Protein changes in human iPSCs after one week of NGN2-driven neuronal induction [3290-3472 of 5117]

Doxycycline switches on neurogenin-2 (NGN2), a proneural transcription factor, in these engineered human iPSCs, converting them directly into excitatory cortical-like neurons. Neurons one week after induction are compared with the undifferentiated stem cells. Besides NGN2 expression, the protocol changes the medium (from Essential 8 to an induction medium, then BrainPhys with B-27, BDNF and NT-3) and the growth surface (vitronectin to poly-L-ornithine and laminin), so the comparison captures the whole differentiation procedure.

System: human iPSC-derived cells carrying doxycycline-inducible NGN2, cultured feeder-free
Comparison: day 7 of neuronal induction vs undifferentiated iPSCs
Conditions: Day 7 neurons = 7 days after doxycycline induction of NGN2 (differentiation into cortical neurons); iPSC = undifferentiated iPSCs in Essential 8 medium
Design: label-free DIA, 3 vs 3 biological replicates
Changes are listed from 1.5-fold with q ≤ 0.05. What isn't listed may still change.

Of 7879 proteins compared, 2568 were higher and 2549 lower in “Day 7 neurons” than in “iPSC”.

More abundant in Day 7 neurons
D-glutamate cyclase, mitochondrial (DGLUCY) [Q7Z3D6]: 2.3x, 3/3 agree, q=3e-07; Coiled-coil domain-containing protein 91 (CCDC91) [Q7Z6B0]: 2.3x, 3/3 agree, q=8e-06; Alpha-N-acetylglucosaminidase (NAGLU) [P54802]: 2.3x, 3/3 agree, q=3e-07; Exocyst complex component 2 (EXOC2) [Q96KP1]: 2.3x, 3/3 agree, q=6e-08; Protein bicaudal D homolog 1 (BICD1) [Q96G01]: 2.3x, 3/3 agree, q=1e-06; Tubulin--tyrosine ligase (TTL) [Q8NG68]: 2.3x, 3/3 agree, q=6e-06; Calmodulin-regulated spectrin-associated protein 1 (CAMSAP1) [Q5T5Y3]: 2.3x, 3/3 agree, q=1e-06; Protein VAC14 homolog (VAC14) [Q08AM6]: 2.3x, 3/3 agree, q=2e-07; Protein YIF1A (YIF1A) [O95070]: 2.3x, 3/3 agree, q=2e-06; Dolichyl-diphosphooligosaccharide--protein glycosyltransferase subunit TUSC3 (TUSC3) [Q13454]: 2.3x, 3/3 agree, q=3e-06; Merlin (NF2) [P35240]: 2.3x, 3/3 agree, q=1e-05; HCLS1-binding protein 3 (HS1BP3) [Q53T59]: 2.3x, 3/3 agree, q=5e-07; Geranylgeranyl transferase type-2 subunit alpha (RABGGTA) [Q92696]: 2.3x, 3/3 agree, q=9e-07; NADH dehydrogenase [ubiquinone] 1 alpha subcomplex subunit 12 (NDUFA12) [Q9UI09]: 2.3x, 3/3 agree, q=3e-07; Dynamin-1-like protein (DNM1L) [O00429]: 2.3x, 3/3 agree, q=8e-08; Methyltransferase HEMK2 (HEMK2) [Q9Y5N5]: 2.3x, 3/3 agree, q=0.0002; ATP synthase F(1) complex subunit delta, mitochondrial (ATP5F1D) [P30049]: 2.3x, 3/3 agree, q=2e-06; Solute carrier family 12 member 7 (SLC12A7) [Q9Y666]: 2.3x, 3/3 agree, q=3e-07; Gamma-aminobutyric acid receptor-associated protein-like 1 (GABARAPL1) [Q9H0R8]: 2.3x, 3/3 agree, q=6e-06; Inhibitor of growth protein 4 (ING4) [Q9UNL4]: 2.3x, 3/3 agree, q=0.0003; Death-associated protein kinase 1 (DAPK1) [P53355]: 2.3x, 3/3 agree, q=6e-08; Cold-inducible RNA-binding protein (CIRBP) [Q14011]: 2.3x, 3/3 agree, q=2e-07; KH domain-containing, RNA-binding, signal transduction-associated protein 2 (KHDRBS2) [Q5VWX1]: 2.3x, 3/3 agree, q=0.001; Sorting nexin-24 (SNX24) [Q9Y343]: 2.3x, 3/3 agree, q=2e-06; Alpha-mannosidase 2C1 (MAN2C1) [Q9NTJ4]: 2.3x, 3/3 agree, q=2e-05; Phosphatidylinositol N-acetylglucosaminyltransferase subunit H (PIGH) [Q14442]: 2.3x, 3/3 agree, q=0.0002; NADH-ubiquinone oxidoreductase chain 1 (MT-ND1) [P03886]: 2.3x, 3/3 agree, q=4e-06; Vesicle-associated membrane protein-associated protein A (VAPA) [Q9P0L0]: 2.3x, 3/3 agree, q=1e-07; Atypical kinase COQ8A, mitochondrial (COQ8A) [Q8NI60]: 2.3x, 3/3 agree, q=4e-07.
Sarcosine dehydrogenase, mitochondrial (SARDH) [Q9UL12]: 2.3x, 3/3 agree, q=1e-06; AP2-associated protein kinase 1 (AAK1) [Q2M2I8]: 2.3x, 3/3 agree, q=4e-07; Calpain-7 (CAPN7) [Q9Y6W3]: 2.3x, 3/3 agree, q=5e-06; Coxsackievirus and adenovirus receptor (CXADR) [P78310]: 2.3x, 3/3 agree, q=2e-07; Ubiquitin carboxyl-terminal hydrolase 5 (USP5) [P45974]: 2.3x, 3/3 agree, q=9e-08; EARP and GARP complex-interacting protein 1 (EIPR1) [Q53HC9]: 2.3x, 3/3 agree, q=2e-06; Mitochondrial dicarboxylate carrier (SLC25A10) [Q9UBX3]: 2.2x, 3/3 agree, q=1e-06; Ectonucleoside triphosphate diphosphohydrolase 6 (ENTPD6) [O75354]: 2.2x, 3/3 agree, q=7e-05; Histone H2A type 1-B/E (H2AC4/H2AC25/H2AC6) [P04908]: 2.2x, 3/3 agree, q=0.001; Dedicator of cytokinesis protein 6 (DOCK6) [Q96HP0]: 2.2x, 3/3 agree, q=8e-07; mRNA-decapping enzyme 1A (DCP1A) [Q9NPI6]: 2.2x, 3/3 agree, q=1e-06; G patch domain-containing protein 11 (GPATCH11) [Q8N954]: 2.2x, 3/3 agree, q=0.0004; Kinesin-like protein KIF2A (KIF2A) [O00139]: 2.2x, 3/3 agree, q=6e-08; LYR motif-containing protein 2 (LYRM2) [Q9NU23]: 2.2x, 3/3 agree, q=2e-05; Thymosin beta-4 (TMSB4X) [P62328]: 2.2x, 3/3 agree, q=0.002; Glyoxylate reductase/hydroxypyruvate reductase (GRHPR) [Q9UBQ7]: 2.2x, 3/3 agree, q=4e-08; Zinc finger and SCAN domain-containing protein 18 (ZSCAN18) [Q8TBC5]: 2.2x, 3/3 agree, q=0.0003; Myotubularin-related protein 13 (SBF2) [Q86WG5]: 2.2x, 3/3 agree, q=4e-06; EH domain-binding protein 1 (EHBP1) [Q8NDI1]: 2.2x, 3/3 agree, q=0.0001; Guanine nucleotide-binding protein G(I)/G(S)/G(T) subunit beta-2 (GNB2) [P62879]: 2.2x, 3/3 agree, q=1e-07; Succinate--CoA ligase [ADP-forming] subunit beta, mitochondrial (SUCLA2) [Q9P2R7]: 2.2x, 3/3 agree, q=2e-08; Phosphatidylinositol 3-kinase regulatory subunit alpha (PIK3R1) [P27986]: 2.2x, 3/3 agree, q=0.0002; Mannose-6-phosphate isomerase (MPI) [P34949]: 2.2x, 3/3 agree, q=8e-07; Putative protein-lysine deacylase ABHD14B (ABHD14B) [Q96IU4]: 2.2x, 3/3 agree, q=3e-06; Cdc42 effector protein 4 (CDC42EP4) [Q9H3Q1]: 2.2x, 3/3 agree, q=7e-06; Disks large homolog 3 (DLG3) [Q92796]: 2.2x, 3/3 agree, q=1e-06; 2,4-dienoyl-CoA reductase [(3E)-enoyl-CoA-producing], mitochondrial (DECR1) [Q16698]: 2.2x, 3/3 agree, q=1e-07; Cytochrome c oxidase subunit 2 (MT-CO2) [P00403]: 2.2x, 3/3 agree, q=1e-06; Myotubularin-related protein 9 (MTMR9) [Q96QG7]: 2.2x, 3/3 agree, q=1e-06.
Mitochondrial fission regulator 1-like (MTFR1L) [Q9H019]: 2.2x, 3/3 agree, q=2e-06; MTOR-associated protein MEAK7 (MEAK7) [Q6P9B6]: 2.2x, 3/3 agree, q=3e-07; Protein GPR107 (GPR107) [Q5VW38]: 2.2x, 3/3 agree, q=2e-06; TBC1 domain family member 16 (TBC1D16) [Q8TBP0]: 2.2x, 3/3 agree, q=4e-05; Diacylglycerol kinase theta (DGKQ) [P52824]: 2.2x, 3/3 agree, q=0.0005; Probable proline--tRNA ligase, mitochondrial (PARS2) [Q7L3T8]: 2.2x, 3/3 agree, q=8e-07; Beta-adducin (ADD2) [P35612]: 2.2x, 3/3 agree, q=3e-07; A-kinase anchor protein 9 (AKAP9) [Q99996]: 2.2x, 3/3 agree, q=1e-07; Glycine--tRNA ligase (GARS1) [P41250]: 2.2x, 3/3 agree, q=5e-08; Ubiquitin-associated and SH3 domain-containing protein B (UBASH3B) [Q8TF42]: 2.2x, 3/3 agree, q=0.0002; Phostensin (PPP1R18) [Q6NYC8]: 2.2x, 3/3 agree, q=3e-06; UAP56-interacting factor (FYTTD1) [Q96QD9]: 2.2x, 3/3 agree, q=2e-06; Histone-lysine N-methyltransferase SETMAR (SETMAR) [Q53H47]: 2.2x, 3/3 agree, q=5e-06; Sorting nexin-17 (SNX17) [Q15036]: 2.2x, 3/3 agree, q=2e-06; Bifunctional peptidase and (3S)-lysyl hydroxylase JMJD7 (JMJD7) [P0C870]: 2.2x, 3/3 agree, q=7e-05; Colorectal mutant cancer protein (MCC) [P23508]: 2.2x, 3/3 agree, q=3e-06; Protocadherin gamma-B6 (PCDHGB6) [Q9Y5F9]: 2.2x, 3/3 agree, q=0.0002; Serine/threonine-protein kinase Nek1 (NEK1) [Q96PY6]: 2.2x, 3/3 agree, q=2e-05; Vacuolar protein sorting-associated protein 11 homolog (VPS11) [Q9H270]: 2.2x, 3/3 agree, q=3e-07; Exocyst complex component 6B (EXOC6B) [Q9Y2D4]: 2.2x, 3/3 agree, q=9e-07; Major centromere autoantigen B (CENPB) [P07199]: 2.2x, 3/3 agree, q=2e-06; STE20/SPS1-related proline-alanine-rich protein kinase (STK39) [Q9UEW8]: 2.2x, 3/3 agree, q=7e-06; ADP-ribosylation factor GTPase-activating protein 3 (ARFGAP3) [Q9NP61]: 2.2x, 3/3 agree, q=8e-05; Arginyl-tRNA--protein transferase 1 (ATE1) [O95260]: 2.2x, 3/3 agree, q=9e-07; EH domain-containing protein 1 (EHD1) [Q9H4M9]: 2.2x, 3/3 agree, q=9e-08; Protein CutA (CUTA) [O60888]: 2.2x, 3/3 agree, q=2e-05; Succinate--CoA ligase [ADP/GDP-forming] subunit alpha, mitochondrial (SUCLG1) [P53597]: 2.2x, 3/3 agree, q=2e-06; Mitochondrial carrier homolog 2 (MTCH2) [Q9Y6C9]: 2.2x, 3/3 agree, q=2e-07; Pseudouridine-5'-phosphatase (PUDP) [Q08623]: 2.2x, 3/3 agree, q=6e-06.
Synergin gamma (SYNRG) [Q9UMZ2]: 2.2x, 3/3 agree, q=4e-06; E3 ubiquitin-protein ligase UBR1 (UBR1) [Q8IWV7]: 2.2x, 3/3 agree, q=5e-07; Calcium/calmodulin-dependent protein kinase type 1D (CAMK1D) [Q8IU85]: 2.2x, 3/3 agree, q=2e-05; Dynein light chain 1, cytoplasmic (DYNLL1) [P63167]: 2.2x, 3/3 agree, q=3e-05.

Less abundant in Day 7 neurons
Ribosomal protein S6 kinase alpha-2 (RPS6KA2) [Q15349]: 2.1x, 3/3 agree, q=1e-05; Splicing factor ESS-2 homolog (ESS2) [Q96DF8]: 2.1x, 3/3 agree, q=1e-06; Large ribosomal subunit protein eL43 (RPL37A) [P61513]: 2.1x, 3/3 agree, q=5e-06; Heme-binding protein 1 (HEBP1) [Q9NRV9]: 2.1x, 3/3 agree, q=1e-06; 11-beta-hydroxysteroid dehydrogenase type 2 (HSD11B2) [P80365]: 2.1x, 3/3 agree, q=3e-06; Endothelial differentiation-related factor 1 (EDF1) [O60869]: 2.1x, 3/3 agree, q=1e-06; DnaJ homolog subfamily B member 12 (DNAJB12) [Q9NXW2]: 2.1x, 3/3 agree, q=3e-06; Splicing factor 3B subunit 4 (SF3B4) [Q15427]: 2.1x, 3/3 agree, q=3e-05; THAP domain-containing protein 11 (THAP11) [Q96EK4]: 2.1x, 3/3 agree, q=2e-07; Rho-related BTB domain-containing protein 3 (RHOBTB3) [O94955]: 2.1x, 2/2 agree, q=0.006; Death domain-associated protein 6 (DAXX) [Q9UER7]: 2.1x, 3/3 agree, q=8e-06; tRNA (32-2'-O)-methyltransferase regulator THADA (THADA) [Q6YHU6]: 2.1x, 3/3 agree, q=1e-06; Probable ATP-dependent RNA helicase DDX52 (DDX52) [Q9Y2R4]: 2.1x, 3/3 agree, q=3e-07; Arfaptin-1 (ARFIP1) [P53367]: 2.1x, 3/3 agree, q=2e-07; Golgi SNAP receptor complex member 1 (GOSR1) [O95249]: 2.1x, 3/3 agree, q=8e-06; DNA-directed RNA polymerase II subunit RPB1 (POLR2A) [P24928]: 2.1x, 3/3 agree, q=5e-08; RNA 3'-terminal phosphate cyclase-like protein (RCL1) [Q9Y2P8]: 2.1x, 3/3 agree, q=3e-07; Golgi membrane protein 1 (GOLM1) [Q8NBJ4]: 2.1x, 3/3 agree, q=4e-07; Neuroguidin (NGDN) [Q8NEJ9]: 2.1x, 3/3 agree, q=2e-07; Sorbin and SH3 domain-containing protein 2 (SORBS2) [O94875]: 2.1x, 3/3 agree, q=1e-06; Small ribosomal subunit protein eS8 (RPS8) [P62241]: 2.1x, 3/3 agree, q=4e-08; Glycolipid transfer protein (GLTP) [Q9NZD2]: 2.1x, 2/2 agree, q=4e-05; Protein DENND6A (DENND6A) [Q8IWF6]: 2.1x, 2/2 agree, q=0.0009; Protein max (MAX) [P61244]: 2.1x, 3/3 agree, q=2e-05; Sulfotransferase 1A1 (SULT1A1) [P50225]: 2.1x, 2/2 agree, q=0.0002; E3 ubiquitin-protein ligase RNF167 (RNF167) [Q9H6Y7]: 2.1x, 3/3 agree, q=1e-06; Beclin 1-associated autophagy-related key regulator (ATG14) [Q6ZNE5]: 2.1x, 3/3 agree, q=5e-05; Large ribosomal subunit protein eL19 (RPL19) [P84098]: 2.1x, 3/3 agree, q=3e-08; Interferon-induced, double-stranded RNA-activated protein kinase (EIF2AK2) [P19525]: 2.1x, 3/3 agree, q=3e-07; Ribosome biogenesis protein BMS1 homolog (BMS1) [Q14692]: 2.1x, 3/3 agree, q=7e-07.
Ubiquitin carboxyl-terminal hydrolase 39 (USP39) [Q53GS9]: 2.1x, 3/3 agree, q=2e-06; Proteasome assembly chaperone 4 (PSMG4) [Q5JS54]: 2.1x, 3/3 agree, q=1e-05; Adenylate kinase isoenzyme 6 (AK6) [Q9Y3D8]: 2.1x, 3/3 agree, q=9e-07; Synapse-associated protein 1 (SYAP1) [Q96A49]: 2.1x, 3/3 agree, q=1e-05; Zinc finger protein 195 (ZNF195) [O14628]: 2.1x, 2/2 agree, q=0.0003; Large ribosomal subunit protein uL15 (RPL27A) [P46776]: 2.1x, 3/3 agree, q=9e-07; TATA-binding protein-associated factor 2N (TAF15) [Q92804]: 2.1x, 3/3 agree, q=1e-07; MOB kinase activator 1B (MOB1B) [Q7L9L4]: 2.1x, 3/3 agree, q=1e-06; Eukaryotic translation initiation factor 3 subunit M (EIF3M) [Q7L2H7]: 2.1x, 3/3 agree, q=5e-08; Poly(A) polymerase alpha (PAPOLA) [P51003]: 2.1x, 3/3 agree, q=2e-07; UTP--glucose-1-phosphate uridylyltransferase (UGP2) [Q16851]: 2.1x, 3/3 agree, q=2e-07; Hsp70-binding protein 1 (HSPBP1) [Q9NZL4]: 2.1x, 3/3 agree, q=1e-07; Tyrosine-protein phosphatase non-receptor type 12 (PTPN12) [Q05209]: 2.1x, 3/3 agree, q=3e-07; DNA-directed RNA polymerases I and III subunit RPAC1 (POLR1C) [O15160]: 2.1x, 3/3 agree, q=2e-06; Large ribosomal subunit protein eL13 (RPL13) [P26373]: 2.1x, 3/3 agree, q=3e-07; Nuclear receptor-binding factor 2 (NRBF2) [Q96F24]: 2.1x, 3/3 agree, q=2e-05; Endophilin-A2 (SH3GL1) [Q99961]: 2.1x, 3/3 agree, q=8e-07; Tetratricopeptide repeat protein 1 (TTC1) [Q99614]: 2x, 3/3 agree, q=2e-07; Protein AF-10 (MLLT10) [P55197]: 2x, 2/2 agree, q=9e-05; BRD4-interacting chromatin-remodeling complex-associated protein (BICRA) [Q9NZM4]: 2x, 3/3 agree, q=0.0001; Coiled-coil domain-containing protein 124 (CCDC124) [Q96CT7]: 2x, 3/3 agree, q=4e-06; Elongation factor 2 (EEF2) [P13639]: 2x, 3/3 agree, q=2e-07; Protein lin-28 homolog A (LIN28A) [Q9H9Z2]: 2x, 3/3 agree, q=7e-08; Ubiquitin-conjugating enzyme E2 G1 (UBE2G1) [P62253]: 2x, 3/3 agree, q=6e-05; Basigin (BSG) [P35613]: 2x, 3/3 agree, q=1e-07; Calpain-1 catalytic subunit (CAPN1) [P07384]: 2x, 3/3 agree, q=7e-08; Exosome complex component CSL4 (EXOSC1) [Q9Y3B2]: 2x, 3/3 agree, q=1e-07; Cold shock domain-containing protein E1 (CSDE1) [O75534]: 2x, 3/3 agree, q=1e-07; Splicing factor 3A subunit 1 (SF3A1) [Q15459]: 2x, 3/3 agree, q=2e-07; Receptor-type tyrosine-protein phosphatase F (PTPRF) [P10586]: 2x, 3/3 agree, q=5e-07.
Eukaryotic translation initiation factor 3 subunit B (EIF3B) [P55884]: 2x, 3/3 agree, q=7e-08; G-patch domain and KOW motifs-containing protein (GPKOW) [Q92917]: 2x, 3/3 agree, q=4e-07; Bifunctional phosphoribosylaminoimidazole carboxylase/phosphoribosylaminoimidazole succinocarboxamide synthetase (PAICS) [P22234]: 2x, 3/3 agree, q=1e-07; DNA dC->dU-editing enzyme APOBEC-3F (APOBEC3F) [Q8IUX4]: 2x, 3/3 agree, q=6e-05; Receptor-interacting serine/threonine-protein kinase 1 (RIPK1) [Q13546]: 2x, 3/3 agree, q=2e-06; Zinc finger CCCH domain-containing protein 13 (ZC3H13) [Q5T200]: 2x, 3/3 agree, q=4e-07; 28S rRNA (cytosine-C(5))-methyltransferase (NSUN5) [Q96P11]: 2x, 3/3 agree, q=7e-07; DDB1- and CUL4-associated factor 8 (DCAF8) [Q5TAQ9]: 2x, 3/3 agree, q=6e-05; Trifunctional purine biosynthetic protein adenosine-3 (GART) [P22102]: 2x, 3/3 agree, q=1e-07; Small nuclear ribonucleoprotein F (SNRPF) [P62306]: 2x, 3/3 agree, q=2e-06; Small ribosomal subunit protein uS19 (RPS15) [P62841]: 2x, 3/3 agree, q=4e-05; Zinc finger protein 691 (ZNF691) [Q5VV52]: 2x, 2/2 agree, q=0.0005; Annexin A3 (ANXA3) [P12429]: 2x, 3/3 agree, q=6e-07; CUE domain-containing protein 2 (CUEDC2) [Q9H467]: 2x, 3/3 agree, q=0.0004; Splicing factor 3B subunit 2 (SF3B2) [Q13435]: 2x, 3/3 agree, q=3e-07; Ribonuclease H1 (RNASEH1) [O60930]: 2x, 3/3 agree, q=0.0003; Probable carboxypeptidase X1 (CPXM1) [Q96SM3]: 2x, 3/3 agree, q=1e-05; Small ribosomal subunit protein uS7 (RPS5) [P46782]: 2x, 3/3 agree, q=2e-06; Cleavage and polyadenylation specificity factor subunit 2 (CPSF2) [Q9P2I0]: 2x, 3/3 agree, q=1e-07; Small ribosomal subunit protein eS25 (RPS25) [P62851]: 2x, 3/3 agree, q=7e-08; Large ribosomal subunit protein eL30 (RPL30) [P62888]: 2x, 3/3 agree, q=2e-07; THO complex subunit 3 (THOC3) [Q96J01]: 2x, 3/3 agree, q=3e-07; Protein ELYS (AHCTF1) [Q8WYP5]: 2x, 3/3 agree, q=1e-07; Protein cholesin (CHLSN) [Q9BRJ6]: 2x, 3/3 agree, q=4e-05; Zinc finger protein 219 (ZNF219) [Q9P2Y4]: 2x, 3/3 agree, q=6e-07; E3 ubiquitin-protein ligase RING2 (RNF2) [Q99496]: 2x, 3/3 agree, q=1e-06; Caveolin-1 (CAV1) [Q03135]: 2x, 3/3 agree, q=0.0005; Threonylcarbamoyl-AMP synthase (YRDC) [Q86U90]: 2x, 2/2 agree, q=8e-05; Polyribonucleotide 5'-hydroxyl-kinase Clp1 (CLP1) [Q92989]: 2x, 3/3 agree, q=4e-07; Cleavage and polyadenylation specificity factor subunit 3 (CPSF3) [Q9UKF6]: 2x, 3/3 agree, q=4e-07.
Actin-related protein 2/3 complex subunit 1B (ARPC1B) [O15143]: 2x, 3/3 agree, q=3e-07; Exosome complex component RRP41 (EXOSC4) [Q9NPD3]: 2x, 3/3 agree, q=2e-07.